== Malate dehydrogenase (GLYMA_02G005500), Glycine max ==

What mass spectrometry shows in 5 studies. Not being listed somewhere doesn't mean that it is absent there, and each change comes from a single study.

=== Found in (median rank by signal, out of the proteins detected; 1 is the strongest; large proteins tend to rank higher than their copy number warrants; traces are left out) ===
- leaf	no. 78 of 1300 (2 studies, 72 to 84)
- miso (microbial community with Glycine max)	no. 79 of 1200 (1 study)
- tofu	no. 86 of 1300 (1 study)
- leaf (Glycine max with Tetranychus urticae)	no. 94 of 840 (1 study)
- root	no. 340 of 5500 (1 study)
- radicle	no. 380 of 3100 (1 study)
- tempeh (microbial community with Glycine max)	no. 250 of 1100 (1 study)